PRKAA1 – 5'-AMP-activated protein kinase catalytic subunit alpha-1 in Homo sapiens [Q13131] (entries 1 to 293 of 879)

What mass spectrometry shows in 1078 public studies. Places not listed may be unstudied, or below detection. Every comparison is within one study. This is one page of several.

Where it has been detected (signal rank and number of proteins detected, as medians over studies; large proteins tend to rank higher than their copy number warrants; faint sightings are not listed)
MCF7 and T47D cells  no. 550 of 7400 (1 study)
cultured adipocytes  no. 590 of 6000 (1 study)
EBC-1 cells  no. 660 of 7100 (1 study)
urothelial cells (Homo sapiens with BK polyomavirus)  no. 910 of 7500 (1 study)
urothelial cells  no. 960 of 7500 (1 study)
primary hepatocytes  no. 780 of 4900 (3 studies, 760 to 1100)
SNU-C5 cells (Homo sapiens with Escherichia coli)  no. 1100 of 9100 (1 study)
SNU-C5 cells  no. 1100 of 8000 (1 study)
MRC-5 cells (Homo sapiens with Simian adenovirus Y25 with Severe acute respiratory syndrome coronavirus 2)  no. 920 of 5900 (1 study)
renal proximal tubular epithelial cells (Homo sapiens with BK polyomavirus)  no. 1000 of 7500 (1 study)
renal proximal tubular epithelial cells  no. 1100 of 7500 (1 study)
mural thrombus  no. 530 of 1700 (1 study)
synovial membrane  no. 1100 of 7000 (1 study)
iPSC-derived microglia  no. 1000 of 6500 (3 studies, 700 to 1500)
blood platelets  no. 680 of 2600 (4 studies, 530 to 980)
HUVEC-CS cells  no. 1000 of 5900 (1 study)
KM12L4a cells  no. 1000 of 5600 (1 study)
skin-derived mast cells  no. 880 of 4100 (1 study)
colorectal adenoma  no. 990 of 5200 (2 studies, 850 to 1100)
organotypic epidermis  no. 1100 of 6700 (1 study)
SCaBER cells  no. 1000 of 5400 (1 study)
LX-2 cells  no. 1200 of 7300 (2 studies, 460 to 1900)
NCI-H1568 cells  no. 1200 of 7200 (1 study)
IGROV1 cells  no. 1000 of 5200 (1 study)
BxPC-3 cells  no. 820 of 3400 (2 studies, 820 to 830)
articular chondrocytes  no. 1200 of 7200 (1 study)
glioma stem cells  no. 1200 of 7000 (3 studies, 1100 to 3900)
HaCaT cells (Homo sapiens with Human alphaherpesvirus 1)  no. 1100 of 5800 (1 study)
liver  no. 1000 of 4700 (21 studies, middle half 900 to 1300)
NLF cells  no. 880 of 3600 (1 study)
GAMG cells  no. 1200 of 7000 (2 studies, 920 to 1600)
cervical squamous cell carcinoma cells  no. 1200 of 6300 (1 study)
lung adenocarcinoma cells  no. 1300 of 7100 (2 studies)
colon goblet cells  no. 1300 of 6800 (1 study)
colorectal cancer organoids  no. 1200 of 6200 (3 studies, 740 to 1700)
bladder cancer cell lines  no. 1100 of 4900 (1 study)
MEL202 R625G-DEG cells  no. 1400 of 7900 (1 study)
limbal epithelial stem cells  no. 1000 of 4100 (1 study)
iPSC-derived retinal pigment epithelium  no. 1400 of 7600 (1 study)
adrenal gland  no. 1200 of 6300 (3 studies, 540 to 2000)
tumor  no. 1200 of 6200 (1 study)
iPSC-derived cardioids  no. 1100 of 4600 (1 study)
HPAC cells  no. 1200 of 6100 (1 study)
kidney tubulointerstitium  no. 1300 of 6800 (1 study)
DU145 cells  no. 1300 of 6200 (2 studies)
pancreatic neuroendocrine neoplasm  no. 1400 of 7000 (1 study)
valve interstitial cells  no. 1400 of 7600 (1 study)
synovial fibroblasts  no. 1300 of 6000 (1 study)
fibroblasts (Homo sapiens with Murine respirovirus)  no. 1400 of 7300 (1 study)
dermal microvascular endothelial cells  no. 1400 of 6700 (2 studies, 1100 to 1600)
stem cell-derived cardiomyocyte aggregates  no. 1000 of 4000 (1 study)
MD55A3 cells  no. 1500 of 7700 (1 study)
SNU-387 cells  no. 1300 of 6300 (2 studies, 530 to 2100)
CaOV3 cells  no. 1200 of 5000 (1 study)
liver spheroids  no. 1000 of 3600 (2 studies, 910 to 1100)
HCCLM3 cells  no. 1300 of 5800 (1 study)
metastatic pancreatic ductal adenocarcinoma tumor  no. 1400 of 7000 (1 study)
thyroid gland  no. 1100 of 4100 (2 studies, 790 to 1400)
gingival fibroblasts (Homo sapiens with Human alphaherpesvirus 1)  no. 1200 of 5200 (1 study)
platelets  no. 980 of 3300 (6 studies, 620 to 1500)
bone marrow stromal cells  no. 910 of 2800 (2 studies, 780 to 1000)
prefrontal cortex  no. 1600 of 8500 (1 study)
OVSAHO cells  no. 1200 of 5000 (1 study)
bone marrow-derived mesenchymal stromal cells  no. 440 of 650 (1 study)
NIH:OVCAR-3 cells  no. 1200 of 4900 (1 study)
HFFF-TERT fibroblasts  no. 1400 of 6900 (2 studies, 1100 to 1800)
kidney tubules  no. 1200 of 5000 (1 study)
NB1 cells  no. 1600 of 8300 (2 studies, 1000 to 2200)
pericytes  no. 1400 of 6500 (1 study)
MEG-01 cells  no. 1500 of 7300 (2 studies, 900 to 2100)
NCH82 cells  no. 900 of 2600 (1 study)
hepatocytes  no. 1100 of 3500 (7 studies, 820 to 1300)
A549-hACE2 cells (Homo sapiens with Severe acute respiratory syndrome coronavirus 2)  no. 1500 of 6700 (1 study)
kidney tubular epithelial cells  no. 1700 of 9200 (1 study)
colon organoids  no. 1300 of 5400 (2 studies, 1300 to 1400)
1321N1 cells  no. 1900 of 11000 (1 study)
HFFF-TERT fibroblasts (Homo sapiens with Human betaherpesvirus 5)  no. 1500 of 7000 (2 studies, 1300 to 1800)
fibroblasts (Homo sapiens with human cytomegalovirus)  no. 1500 of 6600 (1 study)
lentoid bodies  no. 1700 of 8700 (1 study)
AsPC-1 cells  no. 1100 of 4000 (3 studies, 1100 to 1300)
A549-hACE2 cells  no. 1500 of 6700 (1 study)
urothelial tumoroids  no. 1100 of 3800 (1 study)
SK-N-SH cells (Homo sapiens with Severe acute respiratory syndrome coronavirus 2)  no. 1300 of 4600 (1 study)
H1299 cells  no. 1600 of 7300 (3 studies, 870 to 2900)
low-grade serous ovarian cancer cells  no. 1100 of 3400 (1 study)
honeycomb cyst airway  no. 1100 of 3500 (1 study)
SaOS-2 cells  no. 1400 of 5400 (2 studies, 1200 to 1600)
transplanted colon organoids  no. 1300 of 4700 (1 study)
aortic smooth muscle cells  no. 1400 of 5300 (1 study)
OKF6/TERT1 cells  no. 1200 of 4100 (1 study)
retinal pigment epithelium  no. 1600 of 7100 (1 study)
blood outgrowth endothelial cells  no. 1700 of 8300 (1 study)
Purkinje cells  no. 1100 of 3400 (1 study)
dental pulp stem cells  no. 1300 of 4400 (1 study)
fibroblasts  no. 1600 of 6800 (5 studies, 1400 to 2700)
HFFF-TERT fibroblasts (Homo sapiens with Vaccinia virus)  no. 1600 of 6900 (2 studies, 1200 to 1900)
T-REx-293 cells  no. 1600 of 7100 (2 studies, 1300 to 1900)
Jurkat cells  no. 1500 of 6300 (16 studies, middle half 1300 to 2000)
KURAMOCHI cells  no. 1400 of 5100 (1 study)
NCI-H929 cells  no. 1800 of 8500 (1 study)
BT40 cells  no. 1300 of 4600 (1 study)
MFM223 and MDA-MB-231 cells  no. 1600 of 6900 (1 study)
LS180 cells  no. 2000 of 11000 (1 study)
lymphoma cell lines  no. 1800 of 9100 (1 study)
bone marrow mesenchymal stromal cells  no. 1400 of 4800 (2 studies, 1300 to 1400)
mesenchymal stem cells  no. 1400 of 4800 (4 studies, 1200 to 1600)
RC-K8 cells  no. 1700 of 7800 (1 study)
adipocytes  no. 1200 of 3700 (2 studies, 980 to 1400)
endothelial colony forming cells  no. 1800 of 8300 (1 study)
AC16 cells (Homo sapiens with Severe acute respiratory syndrome coronavirus 2)  no. 1300 of 4400 (1 study)
Ewing sarcoma cells  no. 1700 of 7300 (1 study)
T-ALL cells  no. 1700 of 7500 (1 study)
HEK293A cells  no. 1300 of 4400 (1 study)
nasal epithelium ALI culture (Homo sapiens with Severe acute respiratory syndrome coronavirus 2)  no. 1300 of 4300 (1 study)
nasal epithelium ALI culture  no. 1300 of 4300 (1 study)
BE(2)-C cells  no. 1500 of 5400 (2 studies, 620 to 2300)
medulloblastoma tumor  no. 1800 of 8300 (1 study)
thoracic aorta  no. 1700 of 6800 (1 study)
HaCaT cells  no. 1700 of 7100 (4 studies, 1200 to 2800)
skin organoid epidermis  no. 1700 of 7100 (1 study)
Hs 578T cells  no. 1500 of 5600 (2 studies, 1400 to 1600)
RCC4 cells  no. 1600 of 6300 (1 study)
intervertebral disc (Homo sapiens with Mycobacterium tuberculosis)  no. 770 of 1400 (1 study)
KM12C cells  no. 1700 of 6800 (1 study)
epithelium overlying fibroblastic foci  no. 1000 of 2500 (1 study)
substantia nigra  no. 1500 of 5000 (2 studies, 1300 to 1700)
brainstem  no. 1300 of 4000 (1 study)
placenta barrier model  no. 1700 of 7000 (1 study)
mesangial cells  no. 1700 of 6800 (1 study)
NCI-H660 cells  no. 2000 of 9500 (1 study)
EGI-1 cells  no. 1600 of 5800 (1 study)
OECM-1 cells  no. 1700 of 6700 (1 study)
PC-3 cells  no. 1700 of 6400 (9 studies, middle half 1300 to 2300)
epidermis  no. 1100 of 2600 (1 study)
intestinal organoid monolayers (Homo sapiens with microbial community)  no. 1700 of 6300 (1 study)
Capan-2 cells  no. 1500 of 4900 (1 study)
CHP-212 cells  no. 920 of 1900 (1 study)
LM2 cells  no. 1800 of 7400 (1 study)
U2OS cells  no. 1700 of 6400 (15 studies, middle half 1300 to 2000)
pancreatic tumor  no. 1900 of 8200 (2 studies, 1500 to 2300)
iPSC-derived myoblasts  no. 1600 of 5700 (1 study)
esophagus  no. 1600 of 5900 (2 studies, 1500 to 1800)
bronchial epithelial cells  no. 1600 of 5500 (1 study)
HFFF2 cells  no. 1700 of 6700 (1 study)
ES-2 cells  no. 1500 of 4800 (1 study)
bone marrow reticulocytes  no. 890 of 1700 (1 study)
reticulocytes  no. 730 of 1200 (1 study)
GSC456 glioblastoma stem cells  no. 1800 of 7000 (1 study)
intestinal epithelial cell monolayers  no. 1600 of 5500 (1 study)
LS1034 cells  no. 1900 of 7900 (1 study)
cardiac endothelial cells  no. 2000 of 8400 (1 study)
TT cells  no. 2000 of 8100 (1 study)
LM3 cells  no. 1600 of 5300 (1 study)
UPMD2 cells  no. 1200 of 3200 (1 study)
HK-2 cells (Homo sapiens with Severe acute respiratory syndrome coronavirus 2)  no. 1400 of 4300 (1 study)
jejunal mucosa  no. 1800 of 6400 (1 study)
left ventricle myocardium  no. 1200 of 2800 (1 study)
cerebral organoids  no. 1800 of 6800 (5 studies, 1600 to 4000)
MRC-5 cells  no. 1500 of 4700 (2 studies, 920 to 2100)
N/TERT keratinocytes  no. 1500 of 4700 (1 study)
OPM-2 cells  no. 2000 of 8100 (1 study)
skeletal muscle fibers  no. 1100 of 2400 (1 study)
blood neutrophils  no. 1400 of 3900 (8 studies, middle half 1300 to 1800)
iPSC-derived dopaminergic neurons  no. 2100 of 8800 (1 study)
Panc-1 cells  no. 1800 of 6200 (6 studies, 1500 to 2000)
stratum corneum  no. 1300 of 3500 (1 study)
oral squamous cell carcinoma  no. 1500 of 4600 (1 study)
cholangiocytes  no. 1900 of 7500 (1 study)
small airway  no. 1100 of 2600 (1 study)
KM12 cells  no. 1700 of 5500 (2 studies, 1600 to 1800)
ovarian carcinoma  no. 1500 of 4400 (1 study)
Calu-3 cells (Homo sapiens with Severe acute respiratory syndrome coronavirus 2)  no. 1900 of 7400 (4 studies, 1300 to 2400)
nasal mucosa  no. 1400 of 4000 (1 study)
KMS-34 cells  no. 1500 of 4700 (1 study)
vertebra bone marrow  no. 1700 of 5400 (1 study)
osteoblasts  no. 1900 of 7100 (1 study)
breast  no. 1700 of 5900 (3 studies, 1500 to 4200)
soleus muscle  no. 1700 of 5800 (1 study)
liver metastasis  no. 1900 of 7000 (1 study)
D283 Med cells  no. 2200 of 9600 (1 study)
enteroids  no. 1800 of 6300 (1 study)
jejunal enterocytes  no. 1800 of 6200 (1 study)
meibomian gland carcinoma cells  no. 1400 of 3800 (1 study)
NCI-H2030 cells  no. 1700 of 5600 (2 studies, 1500 to 1900)
pericytes (Homo sapiens with Human immunodeficiency virus 1 with Severe acute respiratory syndrome coronavirus 2)  no. 1800 of 6500 (1 study)
SK-MEL-28 cells  no. 2400 of 11000 (1 study)
prostate cancer cells  no. 2200 of 9600 (1 study)
ABC-1 cells  no. 1300 of 3300 (1 study)
patient-derived tumoroids  no. 1900 of 6600 (1 study)
hepatocyte spheroids  no. 1300 of 3200 (3 studies, 1200 to 1500)
A-498 cells  no. 2000 of 7400 (1 study)
H441 cells  no. 2000 of 7600 (3 studies, 940 to 2000)
lung endothelial cells  no. 2100 of 8500 (1 study)
BT-549 cells  no. 1900 of 7000 (3 studies, 1800 to 2300)
KM12SM cells  no. 1900 of 6700 (1 study)
A549 cells  no. 1800 of 6500 (24 studies, middle half 1400 to 2100)
HPAF-II cells  no. 1400 of 3800 (2 studies, 1400 to 1500)
liver endothelial cells  no. 2100 of 8400 (1 study)
VCaP cells  no. 1800 of 6300 (2 studies, 1100 to 2500)
temporal artery  no. 1500 of 4200 (1 study)
iPSC-derived astrocytes (Homo sapiens with JC polyomavirus)  no. 2000 of 7600 (1 study)
osteosarcoma cells  no. 1900 of 7100 (1 study)
dermal fibroblasts  no. 1700 of 5300 (10 studies, middle half 1400 to 1900)
CA1 region of hippocampus  no. 1700 of 5300 (1 study)
bronchial epithelial cells (Homo sapiens with Severe acute respiratory syndrome-related coronavirus)  no. 1700 of 5400 (1 study)
exocrine pancreas parenchyma  no. 1800 of 5900 (1 study)
melanoma  no. 2000 of 7300 (3 studies, 1700 to 2700)
tear fluid  no. 1300 of 3100 (4 studies, 1100 to 1600)
A549 cells (Homo sapiens with Simian adenovirus Y25 with Severe acute respiratory syndrome coronavirus 2)  no. 1900 of 6400 (1 study)
UT-7 cells  no. 1800 of 5900 (1 study)
bronchial epithelial cells (Homo sapiens with Severe acute respiratory syndrome coronavirus 2)  no. 1700 of 5400 (1 study)
midbrain organoids  no. 1900 of 6300 (1 study)
H4 cells  no. 1700 of 5100 (1 study)
U-87 MG cells  no. 1700 of 5200 (4 studies, 740 to 1700)
PSN1 cells  no. 2200 of 8900 (1 study)
HL-60 cells  no. 1800 of 5500 (4 studies, 1500 to 2400)
COR-L24 cells  no. 2200 of 8500 (1 study)
pericytes (Homo sapiens with Severe acute respiratory syndrome coronavirus 2)  no. 1900 of 6500 (1 study)
pancreatic stellate cells  no. 1600 of 4200 (1 study)
PC-3 and PC-3M cells  no. 1200 of 2600 (1 study)
SW1463 cells  no. 2200 of 8600 (1 study)
ARPE-19 cells  no. 2000 of 6600 (2 studies, 1900 to 2000)
Panc 10.05 cells  no. 1800 of 5500 (1 study)
fibroblasts (Homo sapiens with Human betaherpesvirus 5)  no. 2000 of 6900 (1 study)
BJ-5ta cells  no. 1900 of 6400 (1 study)
SNU-423 cells  no. 2000 of 6600 (1 study)
SW480 and SW620 cells  no. 1500 of 3700 (1 study)
jejunal enteroids  no. 2000 of 6700 (1 study)
cartilage chondrocytes  no. 1300 of 3100 (1 study)
HFFF-TERT fibroblasts (Homo sapiens with human cytomegalovirus)  no. 1800 of 5800 (1 study)
SKOV3-IP1 cells  no. 1900 of 6300 (1 study)
OVCAR-8 cells  no. 1900 of 6300 (2 studies, 1200 to 2700)
A1847 cells  no. 1600 of 4400 (1 study)
low-grade serous ovarian carcinoma cell lines  no. 1800 of 5500 (1 study)
VL-17A cells  no. 1900 of 6100 (1 study)
1BR3-hTERT cells  no. 2100 of 7400 (1 study)
T24 cells  no. 1600 of 4400 (4 studies, 1200 to 2000)
MCF-7 cells  no. 1800 of 5600 (24 studies, middle half 1600 to 2200)
TIG-3 cells  no. 2000 of 6700 (1 study)
iPSC-derived neurons  no. 2100 of 7500 (4 studies, 1700 to 2900)
memory T cells  no. 1800 of 5500 (1 study)
cardiac fibroblasts  no. 1400 of 3200 (2 studies, 1200 to 1500)
kidney  no. 1600 of 4200 (4 studies, 1400 to 2000)
HPNE cells  no. 1700 of 4900 (1 study)
PNT1A cells  no. 1800 of 5300 (1 study)
OCI-AML5 cells  no. 1900 of 5900 (1 study)
ventricular zone  no. 1300 of 2600 (1 study)
HEL92.1.7 cells  no. 1900 of 5800 (1 study)
pancreas  no. 1700 of 4500 (5 studies, 430 to 2200)
epidermis of skin equivalent  no. 1500 of 3700 (1 study)
HMy2.C1R cells  no. 2200 of 7700 (1 study)
neutrophils  no. 1400 of 3100 (4 studies, 960 to 1700)
occipital artery  no. 1600 of 4200 (1 study)
fibroblastic foci  no. 1300 of 2700 (1 study)
SK-OV-3 cells  no. 1700 of 4400 (4 studies, 1000 to 2400)
MDA-MB-231 cells  no. 1900 of 5600 (25 studies, middle half 1600 to 2400)
SH-SY5Y cells  no. 2200 of 7500 (12 studies, middle half 2000 to 3000)
Caco-2 cells  no. 1700 of 4900 (6 studies, 960 to 3400)
NCI-H23 cells  no. 1800 of 5400 (2 studies, 1500 to 2100)
HBEC3-KT cells  no. 1700 of 4600 (1 study)
giant cell tumor of bone cells  no. 2100 of 7000 (1 study)
NB4 cells  no. 1800 of 4900 (2 studies, 1300 to 2200)
OVCAR-3 cells  no. 2300 of 8700 (2 studies, 2000 to 2700)
luminal progenitor cells  no. 1900 of 5800 (1 study)
olfactory bulb  no. 1500 of 3300 (1 study)
AC16 cells  no. 2000 of 6500 (2 studies, 1300 to 2700)
SW1990 cells  no. 2100 of 7000 (1 study)
kidney endothelial cells  no. 2300 of 8500 (1 study)
DAOY cells  no. 2000 of 5900 (2 studies, 1500 to 2400)
cancer-associated fibroblasts  no. 2100 of 6700 (2 studies, 1200 to 2900)
K562 cells  no. 2000 of 5900 (23 studies, middle half 1600 to 2400)
skin fibroblasts  no. 1700 of 4300 (8 studies, middle half 1300 to 1800)
exocrine pancreas  no. 1900 of 5800 (2 studies, 1300 to 2600)
ovarian tumor  no. 2200 of 7300 (3 studies, 1900 to 2700)
Ishikawa cells  no. 1900 of 5400 (2 studies, 1800 to 1900)
A549 cells (Homo sapiens with Influenza B virus)  no. 1900 of 5300 (1 study)
QBI-293 cells  no. 2100 of 7000 (1 study)
glioblastoma cells  no. 2100 of 6800 (4 studies, 1200 to 3400)
bone marrow mesenchymal stem cells  no. 1600 of 4000 (3 studies, 1200 to 2000)
brain microvascular endothelial cells  no. 1800 of 4900 (5 studies, 1700 to 3000)
bile  no. 1200 of 2000 (2 studies, 1000 to 1300)
KGN cells  no. 1700 of 4600 (2 studies, 1400 to 2100)
NCI-H1650 cells  no. 1500 of 3300 (1 study)
infrarenal aorta  no. 1300 of 2300 (1 study)
HT-29 cells  no. 2200 of 7100 (6 studies, 1300 to 2400)
A673 cells  no. 2000 of 5900 (2 studies, 1600 to 2400)
Hep3B2.1-7 cells  no. 2100 of 6600 (1 study)
mitral valve  no. 1400 of 3000 (1 study)
ovarian clear cell carcinoma cells  no. 2000 of 6100 (1 study)
proximal tubular epithelial cells  no. 2100 of 6400 (1 study)
CD34+ hematopoietic stem/progenitor cells  no. 2200 of 7000 (1 study)
craniopharyngioma  no. 1600 of 3600 (1 study)
cortical plate  no. 1300 of 2600 (1 study)